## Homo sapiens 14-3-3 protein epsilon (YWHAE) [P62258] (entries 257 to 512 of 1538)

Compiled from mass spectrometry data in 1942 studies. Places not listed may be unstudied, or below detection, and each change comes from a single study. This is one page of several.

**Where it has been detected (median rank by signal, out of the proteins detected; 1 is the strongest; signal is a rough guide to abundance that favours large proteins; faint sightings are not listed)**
- cortical neurons | no. 41 of 2200 (1 study)
- olfactory mucosa | no. 51 of 3300 (1 study)
- PC-3 cells | no. 68 of 5800 (10 studies, middle half 31 to 88)
- induced pluripotent stem cells | no. 76 of 7200 (19 studies, middle half 41 to 200)
- dermal fibroblasts | no. 66 of 5300 (10 studies, middle half 49 to 220)
- KARPAS-45 cells | no. 52 of 3400 (1 study)
- MM.1S cells | no. 68 of 5600 (8 studies, middle half 24 to 150)
- NCI-H1650 cells | no. 52 of 3300 (1 study)
- P12-ICHIKAWA cells | no. 52 of 3300 (1 study)
- 451Lu cells | no. 57 of 4000 (1 study)
- bone marrow plasma cells | no. 64 of 4900 (2 studies, 31 to 97)
- retina | no. 58 of 4100 (2 studies, 45 to 72)
- iPSC-derived cardiomyocytes | no. 62 of 4600 (8 studies, middle half 50 to 99)
- SK-MEL-239 cells | no. 63 of 4700 (1 study)
- mature monocyte-derived dendritic cells (Homo sapiens with human herpesvirus 2) | no. 57 of 3800 (1 study)
- infrarenal aorta | no. 45 of 2300 (1 study)
- intrahepatic cholangiocarcinoma cell lines | no. 48 of 2700 (1 study)
- bone marrow reticulocytes | no. 39 of 1700 (1 study)
- MV4-11 cells | no. 74 of 6300 (6 studies, 41 to 140)
- LNCaP cells | no. 66 of 5000 (8 studies, middle half 19 to 110)
- NB1 cells | no. 86 of 8300 (2 studies, 73 to 98)
- KM12 cells | no. 70 of 5500 (2 studies, 44 to 95)
- SKM-1 cells | no. 73 of 6000 (1 study)
- epiretinal membrane | no. 32 of 1200 (1 study)
- medulloblastoma tumor | no. 86 of 8300 (1 study)
- OCI-AML2 cells | no. 68 of 5200 (2 studies, 68 to 69)
- granulosa cells | no. 60 of 4000 (4 studies, 43 to 120)
- NCI-H1975 cells | no. 70 of 5500 (2 studies, 63 to 78)
- A549 cells (Homo sapiens with Influenza A virus) | no. 80 of 7100 (4 studies, 37 to 200)
- cultured cancer cells | no. 87 of 8300 (1 study)
- glioma stem cells | no. 80 of 7000 (3 studies, 26 to 94)
- T-ALL cells | no. 66 of 4800 (2 studies, 65 to 67)
- WM239A cells | no. 81 of 7200 (1 study)
- WPMY-1 cells | no. 53 of 3100 (1 study)
- umbilical vein endothelial cells | no. 62 of 4100 (6 studies, 11 to 160)
- pancreatic stroma | no. 43 of 2000 (1 study)
- SUIT-2 cells | no. 46 of 2300 (2 studies, 42 to 50)
- RD cells (Homo sapiens with Enterovirus A71) | no. 49 of 2600 (1 study)
- Hep3B2.1-7 cells | no. 78 of 6600 (1 study)
- BJ fibroblasts | no. 48 of 2500 (1 study)
- hippocampus | no. 62 of 4100 (4 studies, 12 to 77)
- placenta barrier model | no. 81 of 7000 (1 study)
- Hs 578T cells | no. 73 of 5600 (2 studies, 72 to 74)
- MCF7 cells | no. 62 of 4100 (38 studies, middle half 45 to 140)
- LM3 cells | no. 71 of 5300 (1 study)
- meibomian gland carcinoma cells | no. 60 of 3800 (1 study)
- ovary | no. 59 of 3600 (2 studies, 38 to 80)
- SCC13 cells | no. 65 of 4400 (1 study)
- white matter | no. 44 of 2000 (6 studies, 21 to 120)
- A549-hACE2 cells (Homo sapiens with Severe acute respiratory syndrome coronavirus 2) | no. 81 of 6700 (1 study)
- Huh7 cells (Homo sapiens with Poliovirus) | no. 42 of 1800 (1 study)
- pancreatic islets | no. 68 of 4700 (3 studies, 63 to 150)
- KMS-34 cells | no. 68 of 4700 (1 study)
- U-937 cells | no. 70 of 4900 (7 studies, 46 to 160)
- OV81.2 cells | no. 85 of 7200 (1 study)
- HCC1937 cells | no. 64 of 4100 (1 study)
- differentiated neurons | no. 57 of 3200 (1 study)
- HSB-2 cells | no. 58 of 3300 (1 study)
- pancreatic tumor epithelium | no. 57 of 3200 (1 study)
- HPDE cells | no. 51 of 2500 (1 study)
- A549-hACE2 cells | no. 83 of 6700 (1 study)
- HCT116 cells | no. 72 of 5100 (34 studies, middle half 42 to 100)
- brain | no. 63 of 3800 (7 studies, 8 to 100)
- occipital cortex | no. 63 of 3800 (1 study)
- HFFF-TERT fibroblasts (Homo sapiens with Human betaherpesvirus 5) | no. 86 of 7000 (2 studies, 51 to 120)
- HGEK-16 gingival keratinocytes (Homo sapiens with Aggregatibacter aphrophilus) | no. 59 of 3300 (1 study)
- SCC61 cells | no. 59 of 3300 (1 study)
- thyroid gland | no. 65 of 4000 (3 studies, 39 to 76)
- PEER cells | no. 60 of 3400 (1 study)
- HK-2 cells (Homo sapiens with Severe acute respiratory syndrome coronavirus 2) | no. 68 of 4300 (1 study)
- iPSC-derived macrophages | no. 70 of 4500 (4 studies, 39 to 260)
- macrophages | no. 62 of 3600 (2 studies, 62 to 63)
- HepAD38 cells | no. 69 of 4400 (1 study)
- pancreatic cancer cell lines | no. 62 of 3500 (1 study)
- KCNR cells | no. 98 of 8700 (1 study)
- pancreatic ductal adenocarcinoma cells | no. 40 of 1400 (1 study)
- skin mast cells | no. 57 of 2900 (1 study)
- MEL202 R625G-DEG cells | no. 94 of 7900 (1 study)
- BxPC-3 cells | no. 57 of 2800 (4 studies, 52 to 110)
- Panc 10.05 cells | no. 79 of 5500 (1 study)
- CD34+ hematopoietic stem/progenitor cells | no. 90 of 7000 (1 study)
- HGEK-16 gingival keratinocytes | no. 60 of 3100 (1 study)
- mesangial cells | no. 90 of 6800 (1 study)
- SCaBER cells | no. 80 of 5400 (1 study)
- honeycomb cyst airway | no. 65 of 3500 (1 study)
- 22Rv1 cells | no. 78 of 5100 (9 studies, middle half 36 to 320)
- H4 neuroglioma cells | no. 65 of 3500 (1 study)
- trigeminal ganglion | no. 53 of 2300 (1 study)
- liver metastasis | no. 93 of 7000 (1 study)
- tonsil | no. 66 of 3600 (2 studies, 36 to 97)
- MRC-5 cells | no. 66 of 3500 (3 studies, 49 to 77)
- iPSC-derived astrocytes (Homo sapiens with JC polyomavirus) | no. 97 of 7600 (1 study)
- A549 cells | no. 88 of 6200 (33 studies, middle half 46 to 160)
- embryonic stem cells | no. 94 of 7100 (6 studies, 32 to 200)
- MAST109 cells | no. 100 of 8700 (1 study)
- Mono-Mac-6 cells | no. 87 of 6000 (1 study)
- colon mucosa | no. 69 of 3700 (4 studies, 38 to 93)
- 2102Ep cells | no. 64 of 3200 (1 study)
- iPSC-derived midbrain dopaminergic neurons | no. 94 of 6800 (2 studies, 43 to 140)
- SK-N-BE(2) cells (Homo sapiens with Human alphaherpesvirus 3) | no. 85 of 5600 (1 study)
- AsPC-1 cells | no. 72 of 4000 (3 studies, 67 to 80)
- JJN-3 cells | no. 100 of 8400 (1 study)
- hepatic stellate cells | no. 92 of 6400 (1 study)
- MCF7 and T47D cells | no. 99 of 7400 (1 study)
- bone marrow | no. 72 of 3800 (2 studies, 15 to 130)
- adipose tissue mast cells | no. 63 of 3000 (1 study)
- U1 cells (Homo sapiens with Human immunodeficiency virus 1) | no. 93 of 6400 (1 study)
- U2OS cells | no. 80 of 4800 (20 studies, middle half 48 to 210)
- neuroblastoma cells | no. 46 of 1600 (3 studies, 18 to 100)
- Flp-In T-REx 293 cells | no. 110 of 8300 (1 study)
- SK-N-BE(2) cells | no. 95 of 6600 (2 studies, 62 to 130)
- breast cell lines | no. 57 of 2300 (1 study)
- EBC-1 cells | no. 83 of 5000 (2 studies, 41 to 120)
- OVCAR-3 cells | no. 100 of 7300 (3 studies, 64 to 260)
- OE33 cells | no. 80 of 4600 (2 studies, 53 to 110)
- SW48 cells | no. 69 of 3400 (1 study)
- paraganglioma | no. 70 of 3500 (1 study)
- fibroblasts (Homo sapiens with human cytomegalovirus) | no. 97 of 6600 (1 study)
- HPB-ALL cells | no. 68 of 3200 (1 study)
- valve interstitial cells | no. 100 of 7600 (1 study)
- Ishikawa cells | no. 88 of 5400 (2 studies, 47 to 130)
- breast tumor | no. 72 of 3700 (8 studies, middle half 36 to 160)
- tumor interstitial fluid | no. 44 of 1400 (2 studies, 27 to 62)
- DKFZ-BT66 cells | no. 91 of 5700 (1 study)
- MOLT-4 cells | no. 90 of 5600 (2 studies, 83 to 97)
- jejunal mucosa | no. 97 of 6400 (1 study)
- THP-1 cells (Homo sapiens with Semliki Forest virus) | no. 85 of 4900 (1 study)
- N/TERT keratinocytes | no. 83 of 4700 (1 study)
- A549 cells (Homo sapiens with Simian adenovirus Y25 with Severe acute respiratory syndrome coronavirus 2) | no. 97 of 6400 (1 study)
- SNU-423 cells | no. 99 of 6600 (1 study)
- SK-N-SH cells (Homo sapiens with Japanese encephalitis virus) | no. 69 of 3200 (1 study)
- RPTEC/TERT1 cells | no. 70 of 3300 (2 studies, 45 to 96)
- tubulointerstitium | no. 44 of 1300 (1 study)
- small airway | no. 63 of 2600 (1 study)
- Mast97 cells | no. 120 of 8700 (1 study)
- RCC4 cells | no. 98 of 6300 (1 study)
- CD34+ bone marrow cells | no. 79 of 4100 (1 study)
- SGBS preadipocytes | no. 63 of 2600 (1 study)
- NB4 cells | no. 86 of 4900 (2 studies, 80 to 93)
- HaCaT cells | no. 60 of 2300 (10 studies, middle half 48 to 64)
- AC16 cells (Homo sapiens with Severe acute respiratory syndrome coronavirus 2) | no. 82 of 4400 (1 study)
- BT-474 cells | no. 96 of 5800 (4 studies, 65 to 540)
- mature monocyte-derived dendritic cells (Homo sapiens with human herpesvirus 1) | no. 77 of 3800 (1 study)
- testicular peritubular cells | no. 64 of 2600 (2 studies, 51 to 77)
- cultured adipocytes | no. 98 of 6000 (1 study)
- LS174T cells | no. 88 of 4700 (2 studies, 70 to 100)
- pluripotent stem cells | no. 96 of 5600 (1 study)
- MOLT-16 cells | no. 74 of 3400 (1 study)
- foreskin fibroblasts | no. 70 of 3000 (3 studies, 30 to 260)
- Hs 766T cells | no. 63 of 2400 (2 studies, 47 to 79)
- cervical squamous cell carcinoma cells | no. 100 of 6300 (1 study)
- BEAS-2B cells | no. 65 of 2500 (3 studies, 19 to 91)
- H226 cells | no. 73 of 3100 (1 study)
- iPSC-derived cortical neurons | no. 96 of 5500 (2 studies, 56 to 140)
- SK-N-SH cells (Homo sapiens with West Nile virus) | no. 74 of 3200 (1 study)
- HCA2 fibroblasts | no. 58 of 2000 (1 study)
- bone marrow leukemic blasts | no. 61 of 2200 (1 study)
- adrenal gland | no. 100 of 6300 (3 studies, 28 to 150)
- SK-N-BE(2)-C cells | no. 90 of 4700 (1 study)
- K562 cells | no. 100 of 5900 (24 studies, middle half 49 to 250)
- MUTZ-3 cells | no. 85 of 4200 (1 study)
- monocyte-derived mature dendritic cells (Homo sapiens with Human alphaherpesvirus 2) | no. 82 of 3900 (1 study)
- T24 cells | no. 72 of 3000 (3 studies, 61 to 270)
- SK-N-SH cells | no. 76 of 3300 (1 study)
- mature monocyte-derived dendritic cells | no. 82 of 3800 (1 study)
- Calu-3 cells (Homo sapiens with Severe acute respiratory syndrome coronavirus 2) | no. 120 of 7400 (4 studies, 38 to 170)
- MOLM-13 cells | no. 93 of 4800 (4 studies, 48 to 260)
- skin organoid epidermis | no. 110 of 7100 (1 study)
- ileum | no. 80 of 3500 (1 study)
- keratinocytes | no. 86 of 4100 (6 studies, 45 to 240)
- kidney tubulointerstitium | no. 110 of 6800 (1 study)
- fibroblasts | no. 100 of 5700 (6 studies, 51 to 280)
- NUGC cells | no. 64 of 2200 (1 study)
- cholangiocytes | no. 120 of 7500 (1 study)
- Ramos cells | no. 91 of 4500 (5 studies, 27 to 160)
- soleus muscle | no. 94 of 4700 (2 studies, 80 to 110)
- patient-derived glioblastoma cells | no. 88 of 4100 (1 study)
- SK-N-SH cells (Homo sapiens with Severe acute respiratory syndrome coronavirus 2) | no. 94 of 4600 (1 study)
- renal proximal tubular epithelial cells | no. 120 of 7500 (1 study)
- BJ-5ta cells | no. 110 of 6400 (1 study)
- colon | no. 91 of 4300 (9 studies, middle half 62 to 160)
- RPMI-8226 cells | no. 97 of 4900 (3 studies, 12 to 190)
- intestinal organoid monolayers (Homo sapiens with microbial community) | no. 110 of 6300 (1 study)
- HFF-1 cells | no. 96 of 4700 (4 studies, 94 to 140)
- hESC-derived organoids | no. 120 of 7200 (1 study)
- A549 cells (Homo sapiens with Severe acute respiratory syndrome coronavirus 2) | no. 89 of 4100 (4 studies, 38 to 310)
- microglia | no. 120 of 7200 (1 study)
- 3D intestinal model | no. 46 of 1100 (1 study)
- HPNE cells | no. 72 of 2600 (2 studies, 35 to 110)
- monocyte-derived mature dendritic cells (Homo sapiens with Human alphaherpesvirus 1) | no. 88 of 3900 (1 study)
- ARPE-19 cells | no. 110 of 6600 (2 studies, 70 to 160)
- DAOY cells | no. 110 of 5900 (2 studies, 90 to 130)
- prostate tumor xenograft | no. 55 of 1500 (1 study)
- 1321N1 cells | no. 150 of 11000 (1 study)
- NCI-H838 cells | no. 80 of 3100 (1 study)
- T2 cells | no. 98 of 4700 (1 study)
- KG-1 cells | no. 110 of 6000 (1 study)
- KYSE-270 cells | no. 130 of 8300 (1 study)
- SKOV3-IP1 cells | no. 120 of 6300 (1 study)
- HPAC cells | no. 71 of 2400 (3 studies, 44 to 72)
- cerebellar cortex | no. 49 of 1100 (2 studies)
- cerebral cortex | no. 98 of 4600 (6 studies, 54 to 760)
- HFFF-TERT fibroblasts (Homo sapiens with Vaccinia virus) | no. 120 of 6900 (2 studies, 110 to 130)
- frontal cortex | no. 86 of 3500 (6 studies, 28 to 140)
- right atrial appendage | no. 92 of 3900 (1 study)
- HUVEC | no. 110 of 6000 (7 studies, 12 to 600)
- HepaRG cells | no. 69 of 2200 (3 studies, 67 to 120)
- SK-MEL-147 cells | no. 130 of 8000 (1 study)
- SiHa cells | no. 56 of 1400 (1 study)
- H1688 cells | no. 69 of 2200 (1 study)
- HEL cells | no. 110 of 5500 (1 study)
- KG-1a cells | no. 120 of 6000 (1 study)
- platelets | no. 83 of 3100 (7 studies, 64 to 250)
- Huh7 cells | no. 120 of 6500 (14 studies, middle half 49 to 200)
- pleura | no. 110 of 5500 (1 study)
- A431 cells | no. 120 of 6200 (4 studies, 54 to 170)
- myotubes | no. 76 of 2500 (3 studies, 39 to 190)
- gingival epithelial cells | no. 51 of 1100 (1 study)
- LUHMES cells | no. 100 of 4700 (2 studies, 39 to 170)
- iPSC-derived cardiomyocyte differentiation culture | no. 100 of 4400 (1 study)
- KURAMOCHI cells | no. 110 of 5100 (1 study)
- CFPAC-1 cells | no. 71 of 2200 (2 studies, 62 to 80)
- H1792 cells | no. 82 of 2900 (1 study)
- subplate | no. 44 of 830 (1 study)
- embryoid bodies | no. 130 of 7200 (1 study)
- UM-UC-3 cells | no. 99 of 4100 (2 studies, 17 to 180)
- OE19 cells | no. 88 of 3200 (1 study)
- iPSC-derived neural stem cells | no. 60 of 1500 (1 study)
- THP-1 macrophages | no. 88 of 3200 (11 studies, middle half 58 to 150)
- PLB-985 cells | no. 120 of 5900 (1 study)
- HFFF-TERT fibroblasts | no. 130 of 6900 (2 studies)
- renal proximal tubular epithelial cells (Homo sapiens with BK polyomavirus) | no. 140 of 7500 (1 study)
- iPSC-derived neural stem cells (Homo sapiens with Dengue virus) | no. 61 of 1500 (1 study)
- lymphoblastoid cells | no. 95 of 3600 (2 studies, 90 to 100)
- inner limiting membrane | no. 41 of 670 (1 study)
- Caki-2 cells | no. 72 of 2100 (2 studies, 64 to 81)
- monocyte-derived mature dendritic cells | no. 99 of 3900 (1 study)
- hepatocyte-like cells | no. 91 of 3300 (1 study)
- meningioma | no. 52 of 1100 (3 studies, 39 to 150)
- SNU-475 cells | no. 51 of 1000 (1 study)
- OCI-Ly1 cells | no. 140 of 7900 (1 study)
- RPE1 cells | no. 88 of 3000 (6 studies, 35 to 120)
- bone marrow mesenchymal stromal cells | no. 110 of 4800 (2 studies, 110 to 120)
- Huh7 cells (Homo sapiens with SARS coronavirus) | no. 130 of 6500 (1 study)
- jejunal enterocytes | no. 130 of 6200 (1 study)
- pancreatic tumor | no. 120 of 5100 (4 studies, 68 to 190)
- glomerulus | no. 66 of 1600 (6 studies, 53 to 96)
- EA.hy926 cells | no. 150 of 7900 (2 studies, 130 to 170)
- peripheral blood mononuclear cells | no. 130 of 5900 (5 studies, 95 to 400)
- RD cells | no. 150 of 7700 (2 studies, 77 to 210)
- LM2 cells | no. 140 of 7400 (1 study)
- NCI-H929 cells | no. 150 of 8500 (1 study)
- oocytes | no. 73 of 1900 (1 study)
- peripheral blood leukemia cells | no. 130 of 5600 (3 studies, 99 to 150)
- subcutaneous adipose tissue | no. 94 of 3100 (4 studies, 84 to 150)
- ascending colon | no. 80 of 2300 (1 study)